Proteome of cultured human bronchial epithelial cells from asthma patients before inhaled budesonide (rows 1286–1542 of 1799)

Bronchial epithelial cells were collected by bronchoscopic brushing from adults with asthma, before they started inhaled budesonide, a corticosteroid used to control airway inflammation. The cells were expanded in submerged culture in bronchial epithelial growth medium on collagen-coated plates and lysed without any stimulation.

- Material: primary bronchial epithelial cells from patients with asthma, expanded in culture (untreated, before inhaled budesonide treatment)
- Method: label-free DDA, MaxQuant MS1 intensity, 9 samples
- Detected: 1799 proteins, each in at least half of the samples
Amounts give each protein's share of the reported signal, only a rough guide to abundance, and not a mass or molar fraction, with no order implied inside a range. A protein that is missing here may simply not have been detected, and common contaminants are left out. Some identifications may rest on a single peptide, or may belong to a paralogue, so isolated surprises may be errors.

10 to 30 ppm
gene,name
AACS,Acetoacetyl-CoA synthetase
ABCF2,ATP-binding cassette sub-family F member 2
ABCF3,ATP-binding cassette sub-family F member 3
ABI1,Abl interactor 1
ACAA1,"3-ketoacyl-CoA thiolase, peroxisomal"
ACACA,Acetyl-CoA carboxylase 1
ACP1,Low molecular weight phosphotyrosine protein phosphatase
ACSL1,Long-chain-fatty-acid--CoA ligase 1
ADSS2,Adenylosuccinate synthetase isozyme 2
AGPAT5,1-acyl-sn-glycerol-3-phosphate acyltransferase epsilon
AGRN,Agrin
ALDH1B1,"Aldehyde dehydrogenase X, mitochondrial"
ANXA11,Annexin A11
AP2S1,AP-2 complex subunit sigma
AP3B1,AP-3 complex subunit beta-1
ARHGDIB,Rho GDP-dissociation inhibitor 2
ARHGEF1,Rho guanine nucleotide exchange factor 1
ARHGEF18,Rho guanine nucleotide exchange factor 18
ARL3,ADP-ribosylation factor-like protein 3
ARPC5L,Actin-related protein 2/3 complex subunit 5-like protein
ATP1B1,Sodium/potassium-transporting ATPase subunit beta-1
ATP6V1C1,V-type proton ATPase subunit C 1
ATP6V1G1/ATP6V1G2,V-type proton ATPase subunit G 1
BAG3,BAG family molecular chaperone regulator 3
BCAM,Basal cell adhesion molecule
BCAR1,Breast cancer anti-estrogen resistance protein 1
BLOC1S2,Biogenesis of lysosome-related organelles complex 1 subunit 2
BOLA2,BolA-like protein 2
BUB3,Mitotic checkpoint protein BUB3
C11orf98,Uncharacterized protein C11orf98
CACYBP,Calcyclin-binding protein
CC2D1A,Coiled-coil and C2 domain-containing protein 1A
CDH13,Cadherin-13
CDH3,Cadherin-3
CHCHD2/CHCHD2P9,Coiled-coil-helix-coiled-coil-helix domain-containing protein 2
CIAPIN1,Anamorsin
CLINT1,Clathrin interactor 1
CLPX,"ATP-dependent clpX-like chaperone, mitochondrial"
CNN1,Calponin-1
COMT,Catechol O-methyltransferase
CPD,Carboxypeptidase D
CPOX,"Oxygen-dependent coproporphyrinogen-III oxidase, mitochondrial"
CPPED1,Serine/threonine-protein phosphatase CPPED1
CPT1A,"Carnitine O-palmitoyltransferase 1, liver isoform"
CSRP1,Cysteine and glycine-rich protein 1
CSTF2T,Cleavage stimulation factor subunit 2 tau variant
CUL4B,Cullin-4B
CYB5R1,NADH-cytochrome b5 reductase 1
DCTN4,Dynactin subunit 4
DDAH1,"N(G),N(G)-dimethylarginine dimethylaminohydrolase 1"
DDT/DDTL,D-dopachrome decarboxylase
DDX18,ATP-dependent RNA helicase DDX18
DDX23,Probable ATP-dependent RNA helicase DDX23
DDX42,ATP-dependent RNA helicase DDX42
DDX46,Probable ATP-dependent RNA helicase DDX46
DDX47,Probable ATP-dependent RNA helicase DDX47
DDX56,Probable ATP-dependent RNA helicase DDX56
DDX6,Probable ATP-dependent RNA helicase DDX6
DHRS4,Dehydrogenase/reductase SDR family member 4
DNAJB2,DnaJ homolog subfamily B member 2
DNAJC10,DnaJ homolog subfamily C member 10
DNTTIP2,Deoxynucleotidyltransferase terminal-interacting protein 2
EBNA1BP2,Probable rRNA-processing protein EBP2
ECI1,"Enoyl-CoA delta isomerase 1, mitochondrial"
EIF2B4,Translation initiation factor eIF2B subunit delta
EMC1,ER membrane protein complex subunit 1
EMC8,ER membrane protein complex subunit 8
ENAH,Protein enabled homolog
ENDOD1,Endonuclease domain-containing 1 protein
EPS15,Epidermal growth factor receptor substrate 15
EPS8L1,Epidermal growth factor receptor kinase substrate 8-like protein 1
ERAP1,Endoplasmic reticulum aminopeptidase 1
EXOC4,Exocyst complex component 4
EXOC8,Exocyst complex component 8
FAF2,FAS-associated factor 2
FAR1,Fatty acyl-CoA reductase 1
FIP1L1,Pre-mRNA 3'-end-processing factor FIP1
FIS1,Mitochondrial fission 1 protein
FKBP15,FK506-binding protein 15
FTL,Ferritin light chain
GAN,Gigaxonin
GATAD2A,Transcriptional repressor p66-alpha
GATD3,"Glutamine amidotransferase-like class 1 domain-containing protein 3, mitochondrial"
GDI1,Rab GDP dissociation inhibitor alpha
GET4,Golgi to ER traffic protein 4 homolog
GFPT1,Glutamine--fructose-6-phosphate aminotransferase [isomerizing] 1
GIPC1,PDZ domain-containing protein GIPC1
GLS,"Glutaminase kidney isoform, mitochondrial"
GMPPB,Mannose-1-phosphate guanylyltransferase catalytic subunit beta
GOLGA2,Golgin subfamily A member 2
GOLGA3,Golgin subfamily A member 3
GOLGB1,Golgin subfamily B member 1
GPX1,Glutathione peroxidase 1
GRSF1,G-rich sequence factor 1
GSR,"Glutathione reductase, mitochondrial"
GUK1,Guanylate kinase
HACD3,Very-long-chain (3R)-3-hydroxyacyl-CoA dehydratase 3
HDDC2,5'-deoxynucleotidase HDDC2
HERC4,Probable E3 ubiquitin-protein ligase HERC4
HGS,Hepatocyte growth factor-regulated tyrosine kinase substrate
HIBADH,"3-hydroxyisobutyrate dehydrogenase, mitochondrial"
HIBCH,"3-hydroxyisobutyryl-CoA hydrolase, mitochondrial"
HNRNPH2,Heterogeneous nuclear ribonucleoprotein H2
HNRNPUL1,Heterogeneous nuclear ribonucleoprotein U-like protein 1
HPRT1,Hypoxanthine-guanine phosphoribosyltransferase
HSDL2,Hydroxysteroid dehydrogenase-like protein 2
HSPG2,Basement membrane-specific heparan sulfate proteoglycan core protein
IDI1,Isopentenyl-diphosphate Delta-isomerase 1
IGF2BP3,Insulin-like growth factor 2 mRNA-binding protein 3
IL1B,Interleukin-1 beta
IMPDH1,Inosine-5'-monophosphate dehydrogenase 1
IPO9,Importin-9
ITGA5,Integrin alpha-5
KIF2A,Kinesin-like protein KIF2A
KLC2,Kinesin light chain 2
KYAT3,Kynurenine--oxoglutarate transaminase 3
LAMTOR1,Ragulator complex protein LAMTOR1
LRRFIP2,Leucine-rich repeat flightless-interacting protein 2
LSR,Lipolysis-stimulated lipoprotein receptor
MAN2A1,Alpha-mannosidase 2
MAOA,Amine oxidase [flavin-containing] A
MAP2K1,Dual specificity mitogen-activated protein kinase kinase 1
MAP2K2,Dual specificity mitogen-activated protein kinase kinase 2
MARK2,Serine/threonine-protein kinase MARK2
MEAK7,MTOR-associated protein MEAK7
MGAT4C,"Alpha-1,3-mannosyl-glycoprotein 4-beta-N-acetylglucosaminyltransferase C"
MINK1,Misshapen-like kinase 1
MMP14,Matrix metalloproteinase-14
MMS19,MMS19 nucleotide excision repair protein homolog
MOB1A,MOB kinase activator 1A
MOGS,Mannosyl-oligosaccharide glucosidase
MPI,Mannose-6-phosphate isomerase
MRI1,Methylthioribose-1-phosphate isomerase
MRPL46,Large ribosomal subunit protein mL46
MRPL53,Large ribosomal subunit protein mL53
MT-CO2,Cytochrome c oxidase subunit 2
MTA1,Metastasis-associated protein MTA1
MTHFS,5-formyltetrahydrofolate cyclo-ligase
MTREX,Exosome RNA helicase MTR4
MUSTN1,Musculoskeletal embryonic nuclear protein 1
MYADM,Myeloid-associated differentiation marker
MYO1D,Unconventional myosin-Id
MYO6,Unconventional myosin-VI
NANS,N-acetylneuraminate-9-phosphate synthase
NAP1L1,Nucleosome assembly protein 1-like 1
NAPRT,Nicotinate phosphoribosyltransferase
NARS1,"Asparagine--tRNA ligase, cytoplasmic"
NCEH1,Neutral cholesterol ester hydrolase 1
NCLN,BOS complex subunit NCLN
NDUFS1,"NADH-ubiquinone oxidoreductase 75 kDa subunit, mitochondrial"
NDUFV2,"NADH dehydrogenase [ubiquinone] flavoprotein 2, mitochondrial"
NELFE,Negative elongation factor E
NFKB2,Nuclear factor NF-kappa-B p100 subunit
NNT,"NAD(P) transhydrogenase, mitochondrial"
NOP56,Nucleolar protein 56
NPC1,NPC intracellular cholesterol transporter 1
NPLOC4,Nuclear protein localization protein 4 homolog
NSF,Vesicle-fusing ATPase
NUDT5,ADP-sugar pyrophosphatase
NUP153,Nuclear pore complex protein Nup153
NUP214,Nuclear pore complex protein Nup214
NXF1,Nuclear RNA export factor 1
OGA,Protein O-GlcNAcase
ORMDL1/ORMDL2,ORM1-like protein 1
OTUB1,Ubiquitin thioesterase OTUB1
PARP9,Protein mono-ADP-ribosyltransferase PARP9
PDE12,"2',5'-phosphodiesterase 12"
PEA15,Astrocytic phosphoprotein PEA-15
PEX11B,Peroxisomal membrane protein 11B
PFDN5,Prefoldin subunit 5
PFKM,"ATP-dependent 6-phosphofructokinase, muscle type"
PGRMC2,Membrane-associated progesterone receptor component 2
PIP4K2C,Phosphatidylinositol 5-phosphate 4-kinase type-2 gamma
PLAA,Phospholipase A-2-activating protein
PLD3,5'-3' exonuclease PLD3
PLOD3,Multifunctional procollagen lysine hydroxylase and glycosyltransferase LH3
PMPCB,Mitochondrial-processing peptidase subunit beta
PNKP,Bifunctional polynucleotide phosphatase/kinase
PNN,Pinin
POLDIP3,Polymerase delta-interacting protein 3
POLR2B,DNA-directed RNA polymerase II subunit RPB2
PPME1,Protein phosphatase methylesterase 1
PPP1R14C,Protein phosphatase 1 regulatory subunit 14C
PPP1R7,Protein phosphatase 1 regulatory subunit 7
PQBP1,Polyglutamine-binding protein 1
PREP,Prolyl endopeptidase
PRPSAP2,Phosphoribosyl pyrophosphate synthase-associated protein 2
PRRC2A,Protein PRRC2A
PSMB3,Proteasome subunit beta type-3
PSMD6,26S proteasome non-ATPase regulatory subunit 6
PSMG1,Proteasome assembly chaperone 1
RAB13,Ras-related protein Rab-13
RBM17,Splicing factor 45
RCC1,Regulator of chromosome condensation
RDH14,Retinol dehydrogenase 14
RETSAT,"All-trans-retinol 13,14-reductase"
ROCK2,Rho-associated protein kinase 2
RPL37A,Large ribosomal subunit protein eL43
RPRD1B,Regulation of nuclear pre-mRNA domain-containing protein 1B
RPS27/RPS27L,Small ribosomal subunit protein eS27
RRM2,Ribonucleoside-diphosphate reductase subunit M2
RRP15,RRP15-like protein
RRP1B,Ribosomal RNA processing protein 1 homolog B
RTKN,Rhotekin
S100A14,Protein S100-A14
SAFB,Scaffold attachment factor B1
SCRIB,Protein scribble homolog
SDHA,"Succinate dehydrogenase [ubiquinone] flavoprotein subunit, mitochondrial"
SEC16A,Protein transport protein Sec16A
SEPHS1,"Selenide, water dikinase 1"
SEPTIN10,Septin-10
SETD3,Actin-histidine N-methyltransferase
SGTA,Small glutamine-rich tetratricopeptide repeat-containing protein alpha
SLAIN2,SLAIN motif-containing protein 2
SLC16A3,Monocarboxylate transporter 4
SLC35E1,Solute carrier family 35 member E1
SMC1A,Structural maintenance of chromosomes protein 1A
SMC4,Structural maintenance of chromosomes protein 4
SNRPD1,Small nuclear ribonucleoprotein Sm D1
SSR4,Translocon-associated protein subunit delta
SSRP1,FACT complex subunit SSRP1
STK26/STK25,Serine/threonine-protein kinase 26
TAGLN,Transgelin
TBL1XR1,F-box-like/WD repeat-containing protein TBL1XR1
TEX264,Testis-expressed protein 264
TIAL1,Nucleolysin TIAR
TIMM44,Mitochondrial import inner membrane translocase subunit TIM44
TMCO1,Calcium load-activated calcium channel
TMED10,Transmembrane emp24 domain-containing protein 10
TMEM109,Voltage-gated monoatomic cation channel TMEM109
TMEM165,Putative divalent cation/proton antiporter TMEM165
TMEM214,Transmembrane protein 214
TMEM33,Transmembrane protein 33
TNPO2,Transportin-2
TOMM22,Mitochondrial import receptor subunit TOM22 homolog
TOMM34,Mitochondrial import receptor subunit TOM34
TP63,Tumor protein 63
TRAM1,Translocating chain-associated membrane protein 1
TRIP12,E3 ubiquitin-protein ligase TRIP12
TSTD1,Thiosulfate:glutathione sulfurtransferase
TYMP,Thymidine phosphorylase
U2SURP,U2 snRNP-associated SURP motif-containing protein
UBA2,SUMO-activating enzyme subunit 2
UBA3,NEDD8-activating enzyme E1 catalytic subunit
UBLCP1,Ubiquitin-like domain-containing CTD phosphatase 1
UBQLN1/UBQLN4,Ubiquilin-1
UBXN4,UBX domain-containing protein 4
UCHL3,Ubiquitin carboxyl-terminal hydrolase isozyme L3
UCHL5,Ubiquitin carboxyl-terminal hydrolase isozyme L5
UFD1,Ubiquitin recognition factor in ER-associated degradation protein 1
USP9X,Ubiquitin carboxyl-terminal hydrolase 9X
VTI1B,Vesicle transport through interaction with t-SNAREs homolog 1B
WASF2,Actin-binding protein WASF2
XPNPEP1,Xaa-Pro aminopeptidase 1
ZC3H15,Zinc finger CCCH domain-containing protein 15
ZFR,Zinc finger RNA-binding protein
ZPR1,Zinc finger protein ZPR1